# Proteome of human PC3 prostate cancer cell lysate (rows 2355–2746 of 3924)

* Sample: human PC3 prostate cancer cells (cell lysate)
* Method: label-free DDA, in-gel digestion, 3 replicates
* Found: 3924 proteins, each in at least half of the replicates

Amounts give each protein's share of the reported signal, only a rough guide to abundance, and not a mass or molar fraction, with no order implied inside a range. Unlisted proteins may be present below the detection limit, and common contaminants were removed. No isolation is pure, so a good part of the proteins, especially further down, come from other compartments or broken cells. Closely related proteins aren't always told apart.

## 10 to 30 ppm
gene	protein name	annotated in
ABR	Active breakpoint cluster region-related protein	cell projection and dendritic spine
ACAP2	Arf-GAP with coiled-coil, ANK repeat and PH domain-containing protein 2	cell membrane and endosome membrane
ACTR1B	Beta-centractin	cytoplasm and cytoskeleton
ADA	Adenosine deaminase	cell membrane and cell junction
ADI1	Acireductone dioxygenase	cytoplasm and nucleus
AKR1C2	Aldo-keto reductase family 1 member C2	cytoplasm and cytosol
ALG10	Dol-P-Glc:Glc(2)Man(9)GlcNAc(2)-PP-Dol alpha-1,2-glucosyltransferase	endoplasmic reticulum
ALG2	Alpha-1,3/1,6-mannosyltransferase ALG2	endoplasmic reticulum
AR	Androgen receptor	nucleus and cytoplasm
ARAF	Serine/threonine-protein kinase A-Raf	
ARAP1	Arf-GAP with Rho-GAP domain, ANK repeat and PH domain-containing protein 1	cytoplasm and Golgi
ARF5	ADP-ribosylation factor 5	Golgi and cytoplasm
ARFGEF2	Brefeldin A-inhibited guanine nucleotide-exchange protein 2	cytoplasm and membrane
ARPC5L	Actin-related protein 2/3 complex subunit 5-like protein	cytoplasm and cytoskeleton
ASAP1	Arf-GAP with SH3 domain, ANK repeat and PH domain-containing protein 1	cytoplasm and membrane
ATG3	Ubiquitin-like-conjugating enzyme ATG3	cytoplasm
AVL9	Late secretory pathway protein AVL9 homolog	recycling endosome and membrane
B3GAT3	Galactosylgalactosylxylosylprotein 3-beta-glucuronosyltransferase 3	Golgi
B4GAT1	Beta-1,4-glucuronyltransferase 1	Golgi
BAIAP2	BAR/IMD domain-containing adapter protein 2	cytoplasm and membrane
BCKDHA	2-oxoisovalerate dehydrogenase subunit alpha, mitochondrial	mitochondrion
CAMK1	Calcium/calmodulin-dependent protein kinase type 1	cytoplasm and nucleus
CDC16	Cell division cycle protein 16 homolog	cytoplasm and cytoskeleton
CDC42BPB	Serine/threonine-protein kinase MRCK beta	cytoplasm and cell membrane
CDC5L	Cell division cycle 5-like protein	nucleus and cytoplasm
CIT	Citron Rho-interacting kinase	cytoplasm
CMAS	N-acylneuraminate cytidylyltransferase	nucleus
CNOT7	CCR4-NOT transcription complex subunit 7	nucleus and cytoplasm
COMMD2	COMM domain-containing protein 2	cytoplasm
COMMD3	COMM domain-containing protein 3	cytoplasm and nucleus
COPS3	COP9 signalosome complex subunit 3	cytoplasm and nucleus
COX20	Cytochrome c oxidase assembly protein COX20, mitochondrial	mitochondrion
CPSF2	Cleavage and polyadenylation specificity factor subunit 2	nucleus
CPSF6	Cleavage and polyadenylation specificity factor subunit 6	nucleus and nucleoplasm
CSNK2B	Casein kinase II subunit beta	nucleus
CTSC	Dipeptidyl peptidase 1	lysosome
CZIB	CXXC motif containing zinc binding protein	
DBN1	Drebrin	cytoplasm and cell projection
DCAF11	DDB1- and CUL4-associated factor 11	
DCAF7	DDB1- and CUL4-associated factor 7	cytoplasm and nucleus
DDHD1	Phospholipase DDHD1	cytoplasm
DDX50	ATP-dependent RNA helicase DDX50	nucleus and nucleolus
DDX54	ATP-dependent RNA helicase DDX54	nucleus and nucleolus
DFFA	DNA fragmentation factor subunit alpha	cytoplasm
DHRS4	Dehydrogenase/reductase SDR family member 4	peroxisome and nucleus
DHRS7B	Dehydrogenase/reductase SDR family member 7B	endoplasmic reticulum
DIDO1	Death-inducer obliterator 1	cytoplasm and nucleus
DNAJC7	DnaJ homolog subfamily C member 7	cytoplasm and nucleus
DNAJC8	DnaJ homolog subfamily C member 8	nucleus
DOLPP1	Dolichyldiphosphatase 1	endoplasmic reticulum
DPP4	Dipeptidyl peptidase 4	secreted and cell membrane
DSC2	Desmocollin-2	cell membrane and cell junction
DTD1	D-aminoacyl-tRNA deacylase 1	nucleus and cytoplasm
ECSIT	Evolutionarily conserved signaling intermediate in Toll pathway, mitochondrial	cytoplasm and nucleus
EEFSEC	Selenocysteine-specific elongation factor	cytoplasm and nucleus
EHHADH	Peroxisomal bifunctional enzyme	peroxisome
EIF2B5	Translation initiation factor eIF2B subunit epsilon	cytoplasm and cytosol
EIF4E2	Eukaryotic translation initiation factor 4E type 2	cytoplasm and p-body
EIPR1	EARP and GARP complex-interacting protein 1	Golgi
ELAC2	Zinc phosphodiesterase ELAC protein 2	mitochondrion and nucleus
EMC8	ER membrane protein complex subunit 8	endoplasmic reticulum
EMD	Emerin	nucleus
EMG1	Ribosomal RNA small subunit methyltransferase NEP1	nucleus and nucleolus
EPB41	Protein 4.1	cytoplasm and cytoskeleton
EPM2AIP1	EPM2A-interacting protein 1	endoplasmic reticulum
ERCC3	General transcription and DNA repair factor IIH helicase/translocase subunit XPB	nucleus
EXOC5	Exocyst complex component 5	cytoplasm and midbody
EXOSC1	Exosome complex component CSL4	nucleus and nucleolus
EXOSC9	Exosome complex component RRP45	cytoplasm and nucleus
FAM114A1	Protein NOXP20	cytoplasm
FAM50A	Protein FAM50A	nucleus
FNTB	Protein farnesyltransferase subunit beta	
FOXK1	Forkhead box protein K1	nucleus and cytoplasm
FRAS1	Extracellular matrix organizing protein FRAS1	cell membrane
FTL	Ferritin light chain	cytoplasmic vesicle and autophagosome
FUBP3	Far upstream element-binding protein 3	nucleus
GALNT7	N-acetylgalactosaminyltransferase 7	Golgi
GAR1	H/ACA ribonucleoprotein complex subunit 1	nucleus and nucleolus
GCLM	Glutamate--cysteine ligase regulatory subunit	
GLE1	mRNA export factor GLE1	nucleus and cytoplasm
GLUL	Glutamine synthetase	cytoplasm and cytosol
GSDMA	Gasdermin-A	cytoplasm and perinuclear region
GTF3C4	General transcription factor 3C polypeptide 4	nucleus
GTPBP1	GTP-binding protein 1	cytoplasm
GUSB	Beta-glucuronidase	lysosome
HAPLN1	Hyaluronan and proteoglycan link protein 1	secreted and extracellular space
HARS2	Histidine--tRNA ligase, mitochondrial	mitochondrion
HDGFL3	Hepatoma-derived growth factor-related protein 3	nucleus
HERC2	E3 ubiquitin-protein ligase HERC2	cytoplasm and cytoskeleton
HMGCS2	Hydroxymethylglutaryl-CoA synthase, mitochondrial	mitochondrion
HP1BP3	Heterochromatin protein 1-binding protein 3	nucleus and chromosome
HSPA14	Heat shock 70 kDa protein 14	cytoplasm and cytosol
HTRA2	Serine protease HTRA2, mitochondrial	mitochondrion and endoplasmic reticulum
IBA57	Iron-sulfur cluster assembly factor IBA57, mitochondrial	mitochondrion
IFT25	Intraflagellar transport protein 25 homolog	cell projection and cilium
IKBIP	Inhibitor of nuclear factor kappa-B kinase-interacting protein	endoplasmic reticulum
INTS11	Integrator complex subunit 11	nucleus and cytoplasm
INTS7	Integrator complex subunit 7	nucleus and chromosome
INTS8	Integrator complex subunit 8	nucleus and chromosome
IRAK1	Interleukin-1 receptor-associated kinase 1	cytoplasm and nucleus
IRF3	Interferon regulatory factor 3	cytoplasm and nucleus
ITPK1	Inositol-tetrakisphosphate 1-kinase	
LACTB	Serine beta-lactamase-like protein LACTB, mitochondrial	mitochondrion
LASP1	LIM and SH3 domain protein 1	cytoplasm and cell cortex
LEMD3	Inner nuclear membrane protein Man1	nucleus
LNPK	Endoplasmic reticulum junction formation protein lunapark	endoplasmic reticulum
LRP6	Low-density lipoprotein receptor-related protein 6	cell membrane and endoplasmic reticulum
LRRC8A	Volume-regulated anion channel subunit LRRC8A	cell membrane and lysosome
MALT1	Mucosa-associated lymphoid tissue lymphoma translocation protein 1	cytoplasm and perinuclear region
MAP2K2	Dual specificity mitogen-activated protein kinase kinase 2	cytoplasm and membrane
MBOAT2	Membrane-bound glycerophospholipid O-acyltransferase 2	endoplasmic reticulum
MDN1	Midasin	nucleus and nucleolus
MEGF8	Multiple epidermal growth factor-like domains protein 8	membrane
METTL3	N(6)-adenosine-methyltransferase catalytic subunit METTL3	nucleus and cytoplasm
MFN1	Mitofusin-1	mitochondrion and cytoplasm
MPC2	Mitochondrial pyruvate carrier 2	mitochondrion
MROH1	Maestro heat-like repeat-containing protein family member 1	lysosome
MRPL1	Large ribosomal subunit protein uL1m	mitochondrion
MRPL15	Large ribosomal subunit protein uL15m	mitochondrion
MRPL28	Large ribosomal subunit protein bL28m	mitochondrion
MRPL38	Large ribosomal subunit protein mL38	mitochondrion
MRPL44	Large ribosomal subunit protein mL44	mitochondrion
MRPL45	Large ribosomal subunit protein mL45	mitochondrion
MRPL9	Large ribosomal subunit protein bL9m	mitochondrion
MRPS16	Small ribosomal subunit protein bS16m	mitochondrion
MRPS35	Small ribosomal subunit protein mS35	mitochondrion
MRPS5	Small ribosomal subunit protein uS5m	mitochondrion
MSH6	DNA mismatch repair protein Msh6	nucleus and chromosome
MSI2	RNA-binding protein Musashi homolog 2	cytoplasm
MSMP	Prostate-associated microseminoprotein	secreted
MTDH	Protein LYRIC	endoplasmic reticulum and nucleus
MYL12B	Myosin regulatory light chain 12B	
MYO9B	Unconventional myosin-IXb	cytoplasm and cell cortex
NAA10	N-alpha-acetyltransferase 10	cytoplasm and nucleus
NAALADL2	Inactive N-acetylated-alpha-linked acidic dipeptidase-like protein 2	membrane
NAPG	Gamma-soluble NSF attachment protein	membrane and Golgi
NCBP2	Nuclear cap-binding protein subunit 2	nucleus and cytoplasm
NDST1	Bifunctional heparan sulfate N-deacetylase/N-sulfotransferase 1	Golgi
NDUFA12	NADH dehydrogenase [ubiquinone] 1 alpha subcomplex subunit 12	mitochondrion
NDUFB9	NADH dehydrogenase [ubiquinone] 1 beta subcomplex subunit 9	mitochondrion
NDUFS7	NADH dehydrogenase [ubiquinone] iron-sulfur protein 7, mitochondrial	mitochondrion
NEO1	Neogenin	cell membrane
NIF3L1	NIF3-like protein 1	cytoplasm and nucleus
NIPSNAP3A	Protein NipSnap homolog 3A	cytoplasm and cytosol
NOC2L	Nucleolar complex protein 2 homolog	nucleus and nucleoplasm
NOP14	Nucleolar protein 14	nucleus and nucleolus
NOP9	Nucleolar protein 9	
NPM3	Nucleoplasmin-3	nucleus and nucleolus
NUDCD3	NudC domain-containing protein 3	
NUDT19	Acyl-coenzyme A diphosphatase NUDT19	peroxisome
OAS3	2'-5'-oligoadenylate synthase 3	cytoplasm and nucleus
OGFOD1	Prolyl 3-hydroxylase OGFOD1	cytoplasm and nucleus
OXA1L	Mitochondrial inner membrane protein OXA1L	mitochondrion
PAK4	Serine/threonine-protein kinase PAK 4	cytoplasm
PANK4	4'-phosphopantetheine phosphatase	cytoplasm
PARG	Poly(ADP-ribose) glycohydrolase	nucleus and cytoplasm
PCYT1A	Choline-phosphate cytidylyltransferase A	cytoplasm and cytosol
PELO	Protein pelota homolog	cytoplasm
PEX14	Peroxisomal membrane protein PEX14	peroxisome
PI4KA	Phosphatidylinositol 4-kinase alpha	cytoplasm and cell membrane
PIGK	GPI-anchor transamidase	endoplasmic reticulum
PIK3R2	Phosphatidylinositol 3-kinase regulatory subunit beta	
PIN4	Peptidyl-prolyl cis-trans isomerase NIMA-interacting 4	nucleus and nucleolus
PITHD1	PITH domain-containing protein 1	cytoplasm
PLP2	Proteolipid protein 2	membrane
PLXDC2	Plexin domain-containing protein 2	membrane
POLR1B	DNA-directed RNA polymerase I subunit RPA2	nucleus and nucleolus
POLR3A	DNA-directed RNA polymerase III subunit RPC1	nucleus and cytoplasm
PPIL1	Peptidyl-prolyl cis-trans isomerase-like 1	nucleus
PPP6R1	Serine/threonine-protein phosphatase 6 regulatory subunit 1	cytoplasm
PRKCD	Protein kinase C delta type	cytoplasm and perinuclear region
PRKRA	Interferon-inducible double-stranded RNA-dependent protein kinase activator A	cytoplasm and perinuclear region
PSEN1	Presenilin-1	endoplasmic reticulum and Golgi
PTP4A1	Protein tyrosine phosphatase type IVA 1	cell membrane and early endosome
RAB13	Ras-related protein Rab-13	cell membrane and cytoplasmic vesicle membrane
RAB5B	Ras-related protein Rab-5B	cell membrane and early endosome membrane
RAB8B	Ras-related protein Rab-8B	cell membrane and cytoplasmic vesicle
RABAC1	Prenylated Rab acceptor protein 1	cell membrane and cytoplasm
RABGAP1	Rab GTPase-activating protein 1	cytoplasm and cytosol
RALB	Ras-related protein Ral-B	cell membrane and midbody
RANBP6	Ran-binding protein 6	cytoplasm and nucleus
RBMX	RNA-binding motif protein, X chromosome	nucleus
RDH13	Retinol dehydrogenase 13	mitochondrion
RFC3	Replication factor C subunit 3	nucleus
RIC8A	Chaperone Ric-8A	cytoplasm and cell cortex
RNASEH2A	Ribonuclease H2 subunit A	nucleus
RP2	Protein XRP2	cell membrane and cell projection
RPL38	Large ribosomal subunit protein eL38	cytoplasm
RPRD1A	Regulation of nuclear pre-mRNA domain-containing protein 1A	nucleus
RPTOR	Regulatory-associated protein of mTOR	lysosome and cytoplasm
RPUSD2	Pseudouridylate synthase RPUSD2	
SARNP	SAP domain-containing ribonucleoprotein	nucleus
SCAF4	SR-related and CTD-associated factor 4	nucleus
SEH1L	Nucleoporin SEH1	chromosome and centromere
SEMA4B	Semaphorin-4B	membrane
SEPHS1	Selenide, water dikinase 1	cell membrane and nucleus
SERINC5	Serine incorporator 5	cell membrane and cytoplasm
SF1	Splicing factor 1	nucleus
SLC25A32	Solute carrier family 25 member 32	mitochondrion
SLFN5	Schlafen family member 5	
SMPD1	Sphingomyelin phosphodiesterase	lysosome and lipid droplet
SNU13	NHP2-like protein 1	nucleus and nucleolus
SNX8	Sorting nexin-8	early endosome membrane
SQSTM1	Sequestosome-1	cytoplasmic vesicle and autophagosome
SRPK1	SRSF protein kinase 1	cytoplasm and nucleus
SRSF10	Serine/arginine-rich splicing factor 10	nucleus and cytoplasm
STIM1	Stromal interaction molecule 1	cell membrane and endoplasmic reticulum
STRN3	Striatin-3	cytoplasm and membrane
STXBP3	Syntaxin-binding protein 3	cytoplasm and cytosol
TAMM41	Phosphatidate cytidylyltransferase, mitochondrial	mitochondrion
TES	Testin	cytoplasm and cell junction
THYN1	Thymocyte nuclear protein 1	nucleus
TIMM29	Mitochondrial import inner membrane translocase subunit Tim29	mitochondrion
TK1	Thymidine kinase, cytosolic	cytoplasm
TMEM126A	Transmembrane protein 126A	mitochondrion
TNS3	Tensin-3	cell junction and focal adhesion
TOLLIP	Toll-interacting protein	cytoplasm and endosome
TP53RK	EKC/KEOPS complex subunit TP53RK	cytoplasm and nucleus
TRIM47	E3 ubiquitin-protein ligase TRIM47	cytoplasm and nucleus
TRIP10	Cdc42-interacting protein 4	cytoplasm and cytoskeleton
TRIP12	E3 ubiquitin-protein ligase TRIP12	nucleus and nucleoplasm
TRMT61A	tRNA (adenine(58)-N(1))-methyltransferase catalytic subunit TRMT61A	nucleus
TSPAN9	Tetraspanin-9	membrane
TUBB2A	Tubulin beta-2A chain	cytoplasm and cytoskeleton
TUBG1	Tubulin gamma-1 chain	cytoplasm and cytoskeleton
UBASH3B	Ubiquitin-associated and SH3 domain-containing protein B	cytoplasm and nucleus
UBE4B	Ubiquitin conjugation factor E4 B	cytoplasm and nucleus
UBTD1	Ubiquitin domain-containing protein 1	
UPF2	Regulator of nonsense transcripts 2	cytoplasm and perinuclear region
URB2	Unhealthy ribosome biogenesis protein 2 homolog	nucleus and nucleolus
USP10	Ubiquitin carboxyl-terminal hydrolase 10	cytoplasm and nucleus
USP19	Ubiquitin carboxyl-terminal hydrolase 19	endoplasmic reticulum
USP24	Ubiquitin carboxyl-terminal hydrolase 24	
UTP6	U3 small nucleolar RNA-associated protein 6 homolog	nucleus and nucleolus
VBP1	Prefoldin subunit 3	cytoplasm and nucleus
VWA8	von Willebrand factor A domain-containing protein 8	mitochondrion and peroxisome
WDR70	WD repeat-containing protein 70	
WRNIP1	ATPase WRNIP1	nucleus and cytoplasm
YARS2	Tyrosine--tRNA ligase, mitochondrial	mitochondrion
ZNG1A	Zinc-regulated GTPase metalloprotein activator 1A	nucleus
ZZEF1	Zinc finger ZZ-type and EF-hand domain-containing protein 1	

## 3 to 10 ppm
symbol	protein	annotated in
ABCB10	ATP-binding cassette sub-family B member 10, mitochondrial	mitochondrion
ABI1	Abl interactor 1	cytoplasm and nucleus
ACTR10	Actin-related protein 10	cytoplasm and cytoskeleton
AGAP3	Arf-GAP with GTPase, ANK repeat and PH domain-containing protein 3	cytoplasm
AKAP12	A-kinase anchor protein 12	cytoplasm and cell cortex
ANKRD50	Ankyrin repeat domain-containing protein 50	endosome
AP1S1	AP-1 complex subunit sigma-1A	Golgi and cytoplasmic vesicle membrane
ARG2	Arginase-2, mitochondrial	mitochondrion
ASMTL	Probable bifunctional dTTP/UTP pyrophosphatase/methyltransferase protein	
BCLAF1	Bcl-2-associated transcription factor 1	cytoplasm and nucleus
BTAF1	TATA-binding protein-associated factor 172	nucleus
C2CD2	C2 domain-containing protein 2	membrane
CCDC51	Mitochondrial potassium channel	mitochondrion
CCNY	Cyclin-Y	cell membrane and nucleus
CCS	Copper chaperone for superoxide dismutase	cytoplasm
CFAP20	Cilia- and flagella-associated protein 20	nucleus and cytoplasm
CLP1	Polyribonucleotide 5'-hydroxyl-kinase Clp1	nucleus
CLTA	Clathrin light chain A	cytoplasmic vesicle membrane and membrane
CNOT11	CCR4-NOT transcription complex subunit 11	cytoplasm and nucleus
COG4	Conserved oligomeric Golgi complex subunit 4	cytoplasm and cytosol
COQ8A	Atypical kinase COQ8A, mitochondrial	mitochondrion
CPA4	Carboxypeptidase A4	secreted
CRYBG3	Very large A-kinase anchor protein	
CTDP1	RNA polymerase II subunit A C-terminal domain phosphatase	nucleus and cytoplasm
CTNNBL1	Beta-catenin-like protein 1	nucleus and cytoplasm
CUTA	Protein CutA	
CUX1	Homeobox protein cut-like 1	nucleus
CYP27A1	Sterol 26-hydroxylase, mitochondrial	mitochondrion
DAB2	Disabled homolog 2	cytoplasm and cytoplasmic vesicle
DDRGK1	DDRGK domain-containing protein 1	endoplasmic reticulum
DDX56	Probable ATP-dependent RNA helicase DDX56	nucleus and nucleolus
DENR	Density-regulated protein	cytoplasm
DNAJC2	DnaJ homolog subfamily C member 2	nucleus and cytoplasm
ENTPD5	Nucleoside diphosphate phosphatase ENTPD5	endoplasmic reticulum and secreted
EPB41L3	Band 4.1-like protein 3	cytoplasm and cytoskeleton
ERCC2	General transcription and DNA repair factor IIH helicase subunit XPD	nucleus and cytoplasm
ESRP2	Epithelial splicing regulatory protein 2	nucleus
EXOC2	Exocyst complex component 2	midbody and midbody ring
EXOSC7	Exosome complex component RRP42	nucleus and nucleolus
EXT2	Exostosin-2	Golgi and endoplasmic reticulum
FKBP15	FK506-binding protein 15	cytoplasm and cell projection
FN3K	Fructosamine-3-kinase	
FOXRED1	FAD-dependent oxidoreductase domain-containing protein 1	mitochondrion
GAS6	Growth arrest-specific protein 6	secreted
GET4	Golgi to ER traffic protein 4 homolog	cytoplasm and cytosol
GLA	Alpha-galactosidase A	lysosome
GM2A	Ganglioside GM2 activator	lysosome
GMPR2	GMP reductase 2	
GNPDA2	Glucosamine-6-phosphate deaminase 2	cytoplasm
GOLM2	Protein GOLM2	membrane
GOLPH3	Golgi phosphoprotein 3	Golgi and mitochondrion
GRAMD1B	Protein Aster-B	endoplasmic reticulum and cell membrane
GRIPAP1	GRIP1-associated protein 1	early endosome membrane and recycling endosome membrane
GSDMD	Gasdermin-D	cytoplasm and cytosol
GSTM2	Glutathione S-transferase Mu 2	cytoplasm
H1-5	Histone H1.5	nucleus and chromosome
HAGH	Hydroxyacylglutathione hydrolase, mitochondrial	mitochondrion and cytoplasm
HGS	Hepatocyte growth factor-regulated tyrosine kinase substrate	cytoplasm and early endosome membrane
HMGCL	Hydroxymethylglutaryl-CoA lyase, mitochondrial	mitochondrion and peroxisome
HMGCS1	Hydroxymethylglutaryl-CoA synthase, cytoplasmic	cytoplasm
HSD17B11	Estradiol 17-beta-dehydrogenase 11	endoplasmic reticulum and lipid droplet
IAH1	Isoamyl acetate-hydrolyzing esterase 1 homolog	
IDUA	Alpha-L-iduronidase	lysosome
IMP3	U3 small nucleolar ribonucleoprotein protein IMP3	nucleus and nucleolus
IMPDH1	Inosine-5'-monophosphate dehydrogenase 1	cytoplasm and nucleus
ITGB5	Integrin beta-5	cell membrane
LDHD	Probable D-lactate dehydrogenase, mitochondrial	mitochondrion
LIPA	Lysosomal acid lipase/cholesteryl ester hydrolase	lysosome
LRRFIP1	Leucine-rich repeat flightless-interacting protein 1	nucleus and cytoplasm
LUC7L2	Putative RNA-binding protein Luc7-like 2	nucleus and nucleoplasm
MACROD1	ADP-ribose glycohydrolase MACROD1	nucleus
MDC1	Mediator of DNA damage checkpoint protein 1	nucleus and chromosome
MICAL1	[F-actin]-monooxygenase MICAL1	cytoplasm and cytoskeleton
MIPEP	Mitochondrial intermediate peptidase	mitochondrion
MRPL24	Large ribosomal subunit protein uL24m	mitochondrion
MTA1	Metastasis-associated protein MTA1	nucleus and cytoplasm
MTCL2	Microtubule cross-linking factor 2	cytoplasm and cytoskeleton
MTERF3	Transcription termination factor 3, mitochondrial	mitochondrion
MTFP1	Mitochondrial fission process protein 1	mitochondrion
MTX2	Metaxin-2	mitochondrion
MVK	Mevalonate kinase	cytoplasm and peroxisome
NCAPH	Condensin complex subunit 2	nucleus and cytoplasm
NFKB1	Nuclear factor NF-kappa-B p105 subunit	cytoplasm and nucleus
NHERF2	Na(+)/H(+) exchange regulatory cofactor NHE-RF2	endomembrane system and nucleus
NID1	Nidogen-1	secreted and extracellular space
NKRF	NF-kappa-B-repressing factor	nucleus and nucleolus
NOC3L	Nucleolar complex protein 3 homolog	nucleus and nucleolus
NOL10	Nucleolar protein 10	nucleus and nucleolus
NSUN5	28S rRNA (cytosine-C(5))-methyltransferase	nucleus and nucleolus
NUDT16	U8 snoRNA-decapping enzyme	nucleus and nucleoplasm
OSBPL11	Oxysterol-binding protein-related protein 11	late endosome membrane and Golgi
OSBPL1A	Oxysterol-binding protein-related protein 1	late endosome
OSTF1	Osteoclast-stimulating factor 1	cytoplasm
PARVA	Alpha-parvin	cell junction and focal adhesion
PCCB	Propionyl-CoA carboxylase beta chain, mitochondrial	mitochondrion
PCDHGA10	Protocadherin gamma-A10	cell membrane
PIEZO1	Piezo-type mechanosensitive ion channel component 1	endoplasmic reticulum and cell membrane
POLD2	DNA polymerase delta subunit 2	nucleus
PPCS	Phosphopantothenate--cysteine ligase	
PPIE	Peptidyl-prolyl cis-trans isomerase E	nucleus
PPP1CC	Serine/threonine-protein phosphatase PP1-gamma catalytic subunit	cytoplasm and nucleus
PPP1R12A	Protein phosphatase 1 regulatory subunit 12A	cytoplasm and cytoskeleton
PPP2R5A	Serine/threonine-protein phosphatase 2A 56 kDa regulatory subunit alpha isoform	cytoplasm and nucleus
PPP4R1	Serine/threonine-protein phosphatase 4 regulatory subunit 1	
PSMG3	Proteasome assembly chaperone 3	
PTX3	Pentraxin-related protein PTX3	secreted
PUS1	Pseudouridylate synthase 1 homolog	mitochondrion and nucleus
PWP1	Periodic tryptophan protein 1 homolog	nucleus and nucleolus
RAB23	Ras-related protein Rab-23	cell membrane and cytoplasm
RAB35	Ras-related protein Rab-35	cell membrane and membrane
RAD21	Double-strand-break repair protein rad21 homolog	nucleus and chromosome
RBM12B	RNA-binding protein 12B	
RCN1	Reticulocalbin-1	endoplasmic reticulum
RFC2	Replication factor C subunit 2	nucleus
RHPN2	Rhophilin-2	cytoplasm and perinuclear region
RPAP3	RNA polymerase II-associated protein 3	
SDCBP2	Syntenin-2	cytoplasm and nucleus
SDF2L1	Stromal cell-derived factor 2-like protein 1	endoplasmic reticulum
SEC11C	Signal peptidase complex catalytic subunit SEC11C	endoplasmic reticulum
SELENOI	Ethanolaminephosphotransferase 1	endoplasmic reticulum
SGTA	Small glutamine-rich tetratricopeptide repeat-containing protein alpha	cytoplasm and nucleus
SHCBP1	SHC SH2 domain-binding protein 1	midbody and cytoplasm
SHTN1	Shootin-1	perikaryon and cell projection
SIRT2	NAD-dependent protein deacetylase sirtuin-2	nucleus and cytoplasm
SLIRP	SRA stem-loop-interacting RNA-binding protein, mitochondrial	mitochondrion and nucleus
SLK	STE20-like serine/threonine-protein kinase	cytoplasm
SNTB1	Beta-1-syntrophin	cell membrane and sarcolemma
SNX5	Sorting nexin-5	endosome and early endosome
SPATA20	Spermatogenesis-associated protein 20	secreted
SPRYD4	SPRY domain-containing protein 4	
SRGAP2	SLIT-ROBO Rho GTPase-activating protein 2	cell membrane and cell projection
SRSF6	Serine/arginine-rich splicing factor 6	nucleus
STAG2	Cohesin subunit SA-2	nucleus and chromosome
STRN	Striatin	cytoplasm and membrane
SUN2	SUN domain-containing protein 2	nucleus and endosome membrane
TAP1	Antigen peptide transporter 1	endoplasmic reticulum
TBCB	Tubulin-folding cofactor B	cytoplasm and cytoskeleton
THNSL1	Threonine synthase-like 1	
THRAP3	Thyroid hormone receptor-associated protein 3	nucleus and nucleoplasm
TIGAR	Fructose-2,6-bisphosphatase TIGAR	cytoplasm and nucleus
TMEM14C	Transmembrane protein 14C	mitochondrion
TMOD3	Tropomodulin-3	cytoplasm and cytoskeleton
TMX4	Thioredoxin-related transmembrane protein 4	nucleus and endoplasmic reticulum
TOMM34	Mitochondrial import receptor subunit TOM34	cytoplasm and mitochondrion
TUBA1A	Tubulin alpha-1A chain	cytoplasm and cytoskeleton
TUBB6	Tubulin beta-6 chain	cytoplasm and cytoskeleton
TUBGCP2	Gamma-tubulin complex component 2	cytoplasm and cytoskeleton
UBR1	E3 ubiquitin-protein ligase UBR1	cytoplasm and cytosol
WDFY1	WD repeat and FYVE domain-containing protein 1	early endosome
WDR91	WD repeat-containing protein 91	early endosome membrane and late endosome membrane
WNK1	Serine/threonine-protein kinase WNK1	cytoplasm and nucleus